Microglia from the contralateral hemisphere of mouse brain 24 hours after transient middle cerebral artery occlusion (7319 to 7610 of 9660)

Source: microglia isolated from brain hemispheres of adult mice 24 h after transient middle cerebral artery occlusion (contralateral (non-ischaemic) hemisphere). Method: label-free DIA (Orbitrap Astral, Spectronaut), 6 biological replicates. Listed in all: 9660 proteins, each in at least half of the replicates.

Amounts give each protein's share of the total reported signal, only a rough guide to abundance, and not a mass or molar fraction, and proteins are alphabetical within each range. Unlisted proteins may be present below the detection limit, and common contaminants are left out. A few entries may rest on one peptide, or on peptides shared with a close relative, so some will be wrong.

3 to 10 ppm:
• Abi2 Abl interactor 2 [P62484]
• Abt1 Activator of basal transcription 1 [Q9QYL7]
• Acox2 Peroxisomal acyl-coenzyme A oxidase 2 [Q9QXD1]
• Adam22 Disintegrin and metalloproteinase domain-containing protein 22 [Q9R1V6]
• Adat1 tRNA-specific adenosine deaminase 1 [Q9JHI2]
• Adat3 Probable inactive tRNA-specific adenosine deaminase-like protein 3 [Q6PAT0]
• Adgrl3 Adhesion G protein-coupled receptor L3 [Q80TS3]
• Adipor1 Adiponectin receptor protein 1 [Q91VH1]
• Afg2b ATPase family gene 2 protein homolog B [A0A7N9VSG0]
• Ago3 Protein argonaute-3 [Q8CJF9]
• Ahi1 Jouberin [Q8K3E5]
• Akap7 A-kinase anchor protein 7 isoform gamma [Q7TN79]
• Akr1c6/Akr1c18/Akr1c21 Estradiol 17 beta-dehydrogenase 5 [P70694]
• Alox12 Polyunsaturated fatty acid lipoxygenase ALOX12 [P39655]
• Anapc11 Anaphase-promoting complex subunit 11 [Q9CPX9]
• Anapc13 Anaphase-promoting complex subunit 13 [Q8R034]
• Anxa8 Annexin A8 [O35640]
• Aox4 Aldehyde oxidase 4 [Q3TYQ9]
• Ap4m1 AP-4 complex subunit mu-1 [Q9JKC7]
• Ap5m1 AP-5 complex subunit mu-1 [Q8BJ63]
• Ap5z1 AP-5 complex subunit zeta-1 [Q3U829]
• Apobec2 C->U-editing enzyme APOBEC-2 [Q9WV35]
• Arhgap39 Rho GTPase-activating protein 39 [P59281]
• Armc7 Armadillo repeat-containing protein 7 [Q3UJZ3]
• Arvcf Splicing regulator ARVCF [P98203]
• Astn1 Astrotactin-1 [Q61137]
• Atg4c Cysteine protease ATG4C [Q811C2]
• Atpsckmt ATP synthase subunit C lysine N-methyltransferase [Q9D1Z3]
• B3galnt1 UDP-GalNAc:beta-1,3-N-acetylgalactosaminyltransferase 1 [Q920V1]
• Bbc3 Bcl-2-binding component 3 [Q99ML1]
• Bbs2 BBSome complex member BBS2 [Q9CWF6]
• Bcl9 B-cell CLL/lymphoma 9 protein [Q9D219]
• Braf Serine/threonine-protein kinase B-raf [P28028]
• Btg2 Protein BTG2 [Q04211]
• Camsap2 Calmodulin-regulated spectrin-associated protein 2 [Q8C1B1]
• Cand2 Cullin-associated NEDD8-dissociated protein 2 [Q6ZQ73]
• Cass4 Cas scaffolding protein family member 4 [Q08EC4]
• Ccdc117 Coiled-coil domain-containing protein 117 [Q6PB51]
• Ccdc174 Coiled-coil domain-containing protein 174 [Q3U155]
• Ccdc77 Coiled-coil domain-containing protein 77 [Q9CZH8]
• Ccnl2 Cyclin-L2 [Q9JJA7]
• Cd14 Monocyte differentiation antigen CD14 [P10810]
• Cep152 Centrosomal protein of 152 kDa [A2AUM9]
• Cep19 Centrosomal protein of 19 kDa [Q9CQA8]
• Cers6 Ceramide synthase 6 [Q8C172]
• Cfap74 Cilia- and flagella-associated protein 74 [Q3UY96]
• Chd2 Chromodomain-helicase-DNA-binding protein 2 [E9PZM4]
• Cldn2 Claudin-2 [O88552]
• Clec2d C-type lectin domain family 2 member D [Q91V08]
• Clk3 Dual specificity protein kinase CLK3 [O35492]
• Clstn2 Calsyntenin-2 [Q9ER65]
• Cma1 Chymase [P21844]
• Cmtm5 CKLF-like MARVEL transmembrane domain-containing protein 5 [Q9D6G9]
• Cnot6l CCR4-NOT transcription complex subunit 6-like [Q8VEG6]
• Coa5 Cytochrome c oxidase assembly factor 5 [Q99M07]
• Col9a2 Collagen alpha-2(IX) chain [Q07643]
• Cpeb4 Cytoplasmic polyadenylation element-binding protein 4 [Q7TN98]
• Cplx1 Complexin-1 [P63040]
• Cpne7 Copine-7 [Q0VE82]
• Cpt1b Carnitine O-palmitoyltransferase 1, muscle isoform [Q924X2]
• Cwc25 Pre-mRNA-splicing factor CWC25 homolog [Q9DBF7]
• Cygb Cytoglobin [Q9CX80]
• Cyth3 Cytohesin-3 [O08967]
• D2hgdh D-2-hydroxyglutarate dehydrogenase, mitochondrial [Q8CIM3]
• Dagla Diacylglycerol lipase-alpha [Q6WQJ1]
• Dcp1a mRNA-decapping enzyme 1A [Q91YD3]
• Ddx18 ATP-dependent RNA helicase DDX18 [Q8K363]
• Ddx28 Probable ATP-dependent RNA helicase DDX28 [Q9CWT6]
• Ddx52 Probable ATP-dependent RNA helicase DDX52 [Q8K301]
• Ddx56 Probable ATP-dependent RNA helicase DDX56 [Q9D0R4]
• Dhx58 ATP-dependent RNA helicase DHX58 [Q99J87]
• Dimt1 Dimethyladenosine transferase [Q9D0D4]
• Dipk1a Divergent protein kinase domain 1A [Q9D6I7]
• Disc1 Disrupted in schizophrenia 1 homolog [Q811T9]
• Dlgap1 Disks large-associated protein 1 [Q9D415]
• Dmac2 Distal membrane-arm assembly complex protein 2 [Q9D7K5]
• Dpys Dihydropyrimidinase [Q9EQF5]
• Dvl2 Segment polarity protein dishevelled homolog DVL-2 [Q60838]
• Eaf1 ELL-associated factor 1 [Q9D4C5]
• Ears2 Nondiscriminating glutamyl-tRNA synthetase EARS2, mitochondrial [Q9CXJ1]
• Ecm1 Extracellular matrix protein 1 [Q61508]
• Ecrg4 Augurin [Q99LS0]
• Eif2ak4 eIF-2-alpha kinase GCN2 [Q9QZ05]
• Elk3 ETS domain-containing protein Elk-3 [P41971]
• Elmo3 Engulfment and cell motility protein 3 [Q8BYZ7]
• Elp6 Elongator complex protein 6 [Q8BK75]
• Epha4 Ephrin type-A receptor 4 [Q03137]
• Ercc2 General transcription and DNA repair factor IIH helicase subunit XPD [O08811]
• Exd2 Exonuclease 3'-5' domain-containing protein 2 [Q8VEG4]
• Eya3 Protein phosphatase EYA3 [P97480]
• F5 Coagulation factor V [O88783]
• Fam131b Protein FAM131B [Q3TY60]
• Fam219a Protein FAM219A [Q9D772]
• Fbln5 Fibulin-5 [Q9WVH9]
• Fgd5 FYVE, RhoGEF and PH domain-containing protein 5 [Q80UZ0]
• Fkbp1b Peptidyl-prolyl cis-trans isomerase FKBP1B [Q9Z2I2]
• Foxn3 Forkhead box protein N3 [Q499D0]
• Furin Furin [P23188]
• Gfra2 GDNF family receptor alpha-2 [O08842]
• Gid4 Glucose-induced degradation protein 4 homolog [Q9CPY6]
• Gimap6 GTPase IMAP family member 6 [Q8K349]
• Gltpd2 Glycolipid transfer protein domain-containing protein 2 [Q8K0R6]
• Golga1 Golgin subfamily A member 1 [Q9CW79]
• Gprin1 G protein-regulated inducer of neurite outgrowth 1 [Q3UNH4]
• Grid2 Glutamate receptor ionotropic, delta-2 [Q61625]
• Grin2b Glutamate receptor ionotropic, NMDA 2B [Q01097]
• Gstt2 Glutathione S-transferase theta-2 [Q61133]
• Gtf2h1 General transcription factor IIH subunit 1 [Q9DBA9]
• Gtf2h3 General transcription factor IIH subunit 3 [Q8VD76]
• Gucy1b1 Guanylate cyclase soluble subunit beta-1 [O54865]
• Hcn2 Potassium/sodium hyperpolarization-activated cyclic nucleotide-gated channel 2 [O88703]
• Hdac8 Histone deacetylase 8 [Q8VH37]
• Hexim2 Protein HEXIM2 [Q3TVI4]
• Hlcs Biotin--protein ligase [Q920N2]
• Hmces Abasic site processing protein HMCES [Q8R1M0]
• Hmgn1 Non-histone chromosomal protein HMG-14 [P18608]
• Hps4 BLOC-3 complex member HPS4 [Q99KG7]
• Hsd11b1 11-beta-hydroxysteroid dehydrogenase 1 [P50172]
• Htra1 Serine protease HTRA1 [Q9R118]
• Ift43 Intraflagellar transport protein 43 homolog [Q9DA69]
• Igsf1 Immunoglobulin superfamily member 1 [Q7TQA1]
• Iigp1 Interferon-inducible GTPase 1 [Q9QZ85]
• Il17ra Interleukin-17 receptor A [Q60943]
• Irs2 Insulin receptor substrate 2 [P81122]
• Itpka Inositol-trisphosphate 3-kinase A [Q8R071]
• Kctd21 BTB/POZ domain-containing protein KCTD21 [Q3URF8]
• Kctd5 BTB/POZ domain-containing protein KCTD5 [Q8VC57]
• Kdm1b Lysine-specific histone demethylase 1B [Q8CIG3]
• Kif16b Kinesin-like protein KIF16B [B1AVY7]
• Klhl25 Kelch-like protein 25 [Q8R2P1]
• Klhl9 Kelch-like protein 9 [Q6ZPT1]
• Knop1 Lysine-rich nucleolar protein 1 [Q9Z2Q2]
• Kptn KICSTOR complex protein kaptin [Q8VCX6]
• Kxd1 KxDL motif-containing protein 1 [Q80XH1]
• Lag3 Lymphocyte activation gene 3 protein [Q61790]
• Lama4 Laminin subunit alpha-4 [P97927]
• Leng1 Leukocyte receptor cluster member 1 homolog [Q9DB98]
• Limk2 LIM domain kinase 2 [O54785]
• Lrrc1 Leucine-rich repeat-containing protein 1 [Q80VQ1]
• Lrrc8c Volume-regulated anion channel subunit LRRC8C [Q8R502]
• LRWD1 Leucine-rich repeat and WD repeat-containing protein 1 [Q8BUI3]
• Lyl1 Protein lyl-1 [P27792]
• Madd MAP kinase-activating death domain protein [Q80U28]
• Map3k7 Mitogen-activated protein kinase kinase kinase 7 [Q62073]
• Map4k5 Mitogen-activated protein kinase kinase kinase kinase 5 [Q8BPM2]
• Mcemp1 Mast cell-expressed membrane protein 1 [Q9D8U6]
• Mcrip2 MAPK regulated corepressor interacting protein 2 [Q9CQB2]
• Mcrs1 Microspherule protein 1 [Q99L90]
• Med8 Mediator of RNA polymerase II transcription subunit 8 [Q9D7W5]
• Med9 Mediator of RNA polymerase II transcription subunit 9 [Q8VCS6]
• Mrpl34 Large ribosomal subunit protein bL34m [Q99N91]
• Mrs2 Magnesium transporter MRS2 homolog, mitochondrial [Q5NCE8]
• Ms4a6b Membrane-spanning 4-domains subfamily A member 6B [Q99N09]
• Msmo1 Methylsterol monooxygenase 1 [Q9CRA4]
• Myorg Myogenesis-regulating glycosidase [Q69ZQ1]
• Nectin1 Nectin-1 [Q9JKF6]
• Nemp2 Nuclear envelope integral membrane protein 2 [Q8CB65]
• Ngef Ephexin-1 [Q8CHT1]
• Nipa1 Magnesium transporter NIPA1 [Q8BHK1]
• Nle1 Notchless protein homolog 1 [Q8VEJ4]
• Noc3l Nucleolar complex protein 3 homolog [Q8VI84]
• Nradd Death domain-containing membrane protein NRADD [Q8CJ26]
• Nrbf2 Nuclear receptor-binding factor 2 [Q8VCQ3]
• Nsd1 Histone-lysine N-methyltransferase, H3 lysine-36 specific [O88491]
• Nt5dc3 5'-nucleotidase domain-containing protein 3 [Q3UHB1]
• Nt5m 5'(3')-deoxyribonucleotidase, mitochondrial [Q8VCE6]
• Nudt13 NAD(P)H pyrophosphatase NUDT13, mitochondrial [Q8JZU0]
• Oma1 Metalloendopeptidase OMA1, mitochondrial [Q9D8H7]
• Orai2 Protein orai-2 [Q8BH10]
• Otud5 OTU domain-containing protein 5 [Q3U2S4]
• Oxld1 Oxidoreductase-like domain-containing protein 1 [Q9CR10]
• P3h1 Prolyl 3-hydroxylase 1 [Q3V1T4]
• Paat ATPase PAAT [Q9D2Q3]
• Pagr1a PAXIP1-associated glutamate-rich protein 1A [Q99L02]
• Pan3 PAN2-PAN3 deadenylation complex subunit Pan3 [Q640Q5]
• Papss2 Bifunctional 3'-phosphoadenosine 5'-phosphosulfate synthase 2 [O88428]
• Parp2 Poly [ADP-ribose] polymerase 2 [O88554]
• Pcgf1 Polycomb group RING finger protein 1 [Q8R023]
• Pex13 Peroxisomal membrane protein PEX13 [Q9D0K1]
• Pias1 E3 SUMO-protein ligase PIAS1 [O88907]
• Pigm GPI alpha-1,4-mannosyltransferase I, catalytic subunit [Q8C2R7]
• Pkn2 Serine/threonine-protein kinase N2 [Q8BWW9]
• Pla2g12a Group XIIA secretory phospholipase A2 [Q9EPR2]
• Pms2 Mismatch repair endonuclease PMS2 [P54279]
• Polr1e DNA-directed RNA polymerase I subunit RPA49 [Q8K202]
• Pop7 Ribonuclease P protein subunit p20 [Q9DCH2]
• Ppm1m Protein phosphatase 1M [Q8BU27]
• Ppp6r2 Serine/threonine-protein phosphatase 6 regulatory subunit 2 [Q8R3Q2]
• Prkd2 Serine/threonine-protein kinase D2 [Q8BZ03]
• Prmt7 Protein arginine N-methyltransferase 7 [Q922X9]
• Psd2 PH and SEC7 domain-containing protein 2 [Q6P1I6]
• Psen1 Presenilin-1 [P49769]
• Psmg2 Proteasome assembly chaperone 2 [Q9EST4]
• Ptges Prostaglandin E synthase [Q9JM51]
• Pyroxd2 Pyridine nucleotide-disulfide oxidoreductase domain-containing protein 2 [Q3U4I7]
• Q8R092 Protein C1orf43 homolog
• Q8R3Y5 Uncharacterized protein C19orf47 homolog
• Q9D937 Uncharacterized protein C11orf98 homolog
• Q9D9H8 Mitochondrial protein C2orf69 homolog
• R3hcc1l Coiled-coil domain-containing protein R3HCC1L [Q8BJM3]
• Rab44 Ras-related protein Rab-44 [Q8CB87]
• Rad17 Cell cycle checkpoint protein RAD17 [Q6NXW6]
• Ramp2 Receptor activity-modifying protein 2 [Q9WUP0]
• Rasa2 Ras GTPase-activating protein 2 [P58069]
• Rchy1 RING finger and CHY zinc finger domain-containing protein 1 [Q9CR50]
• Relb Transcription factor RelB [Q04863]
• Rex1bd Required for excision 1-B domain-containing protein [Q9CYZ6]
• Rfx5 DNA-binding protein Rfx5 [Q9JL61]
• Rnasel 2-5A-dependent ribonuclease [Q05921]
• Rnf141 RING finger protein 141 [Q99MB7]
• Rnf170 E3 ubiquitin-protein ligase RNF170 [Q8CBG9]
• Rpf2 Ribosome production factor 2 homolog [Q9JJ80]
• Rrp36 Ribosomal RNA processing protein 36 homolog [Q3UFY0]
• Rtkn Rhotekin [Q8C6B2]
• Rubcnl Protein associated with UVRAG as autophagy enhancer [Q3TD16]
• Samd1 Sterile alpha motif domain-containing protein 1 [D3YXK1]
• Sec22a Vesicle-trafficking protein SEC22a [Q8BH47]
• Selenok Selenoprotein K [Q9JLJ1]
• Sema4f Semaphorin-4F [Q9Z123]
• Sema7a Semaphorin-7A [Q9QUR8]
• Serpina1a Alpha-1-antitrypsin 1-1 [P07758]
• Serpina3k Serine protease inhibitor A3K [P07759]
• Sfn 14-3-3 protein sigma [O70456]
• Sft2d3 Vesicle transport protein SFT2C [Q9CSV6]
• Sgip1 SH3-containing GRB2-like protein 3-interacting protein 1 [Q8VD37]
• Sirt3 NAD-dependent protein deacetylase sirtuin-3 [Q8R104]
• Slc25a17 Peroxisomal membrane protein PMP34 [O70579]
• Slc25a32 Solute carrier family 25 member 32 [Q8BMG8]
• Slc38a2 Sodium-coupled neutral amino acid symporter 2 [Q8CFE6]
• Slc6a7 Sodium-dependent proline transporter [Q6PGE7]
• Slc7a6os Probable RNA polymerase II nuclear localization protein SLC7A6OS [Q7TPE5]
• Slc7a7 Y+L amino acid transporter 1 [Q9Z1K8]
• Slc8a1 Sodium/calcium exchanger 1 [P70414]
• Slc9a1 Sodium/hydrogen exchanger 1 [Q61165]
• Snx7 Sorting nexin-7 [Q9CY18]
• Spag6 Sperm-associated antigen 6 [Q9JLI7]
• Spata6 Spermatogenesis-associated protein 6 [Q3U6K5]
• Spop Speckle-type POZ protein [Q6ZWS8]
• Srek1 Splicing regulatory glutamine/lysine-rich protein 1 [Q8BZX4]
• St6gal1 Beta-galactoside alpha-2,6-sialyltransferase 1 [Q64685]
• St6galnac2 Alpha-N-acetylgalactosaminide alpha-2,6-sialyltransferase 2 [P70277]
• Stambpl1 AMSH-like protease [Q76N33]
• Stat5a Signal transducer and activator of transcription 5A [P42230]
• Stk11 Serine/threonine-protein kinase STK11 [Q9WTK7]
• Stk25 Serine/threonine-protein kinase 25 [Q9Z2W1]
• Tbc1d2 TBC1 domain family member 2A [B1AVH7]
• Tie1 Tyrosine-protein kinase receptor Tie-1 [Q06806]
• Tigar Fructose-2,6-bisphosphatase TIGAR [Q8BZA9]
• Tinf2 TERF1-interacting nuclear factor 2 [Q9QXG9]
• Tmed1 Transmembrane emp24 domain-containing protein 1 [Q3V009]
• Tmem120a Transmembrane protein 120A [Q8C1E7]
• Tmem259 Membralin [Q8CIV2]
• Tmem38a Trimeric intracellular cation channel type A [Q3TMP8]
• Tmem70 Transmembrane protein 70, mitochondrial [Q921N7]
• Tmtc1 Protein O-mannosyl-transferase TMTC1 [Q3UV71]
• Tnc Tenascin [Q80YX1]
• Tnfrsf1b Tumor necrosis factor receptor superfamily member 1B [P25119]
• Tnik Traf2 and NCK-interacting protein kinase [P83510]
• Tnip2 TNFAIP3-interacting protein 2 [Q99JG7]
• Traf3ip3 TRAF3-interacting JNK-activating modulator [Q8C0G2]
• Trdmt1 tRNA (cytosine(38)-C(5))-methyltransferase [O55055]
• Tril TLR4 interactor with leucine rich repeats [Q9DBY4]
• Trim27 Zinc finger protein RFP [Q62158]
• Tspan9 Tetraspanin-9 [Q8BJU2]
• Ttc19 Tetratricopeptide repeat protein 19, mitochondrial [Q8CC21]
• Tusc2 Tumor suppressor candidate 2 [Q9WVF8]
• Ubtd2 Ubiquitin domain-containing protein 2 [Q6PGH0]
• Ubxn2b UBX domain-containing protein 2B [Q0KL01]
• Usp22 Ubiquitin carboxyl-terminal hydrolase 22 [Q5DU02]
• Usp30 Ubiquitin carboxyl-terminal hydrolase 30 [Q3UN04]
• Utp11 Probable U3 small nucleolar RNA-associated protein 11 [Q9CZJ1]
• Utp25 U3 small nucleolar RNA-associated protein 25 homolog [Q8BTT6]
• Vhl von Hippel-Lindau disease tumor suppressor [P40338]
• Wdr45 WD repeat domain phosphoinositide-interacting protein 4 [Q91VM3]
• Wdr59 GATOR2 complex protein WDR59 [Q8C0M0]
• Wdsub1 WD repeat, SAM and U-box domain-containing protein 1 [Q9D0I6]
• Whamm WASP homolog-associated protein with actin, membranes and microtubules [Q571B6]
• Wtip Wilms tumor protein 1-interacting protein [Q7TQJ8]
• Ydjc Carbohydrate deacetylase [Q14BV6]
• Zfand3 AN1-type zinc finger protein 3 [Q497H0]
• Zfp292 Zinc finger protein 292 [Q9Z2U2]
• Zfp37 Zinc finger protein 37 [P17141]
• Zfp809 Zinc finger protein 809 [G3X9G7]
• Zfp90 Zinc finger protein 90 [Q61967]
• Zfp91 E3 ubiquitin-protein ligase ZFP91 [Q62511]
• Zfyve26 Zinc finger FYVE domain-containing protein 26 [Q5DU37]
• Zfyve27 Protrudin [Q3TXX3]
• Znf281 Zinc finger protein 281 [Q99LI5]
• Znf431 Zinc finger protein 431 [E9QAG8]
• Znf628 Zinc finger protein 628 [Q8CJ78]
• Znhit6 Box C/D snoRNA protein 1 [Q3UFB2]
• Znrd2 Protein ZNRD2 [P56873]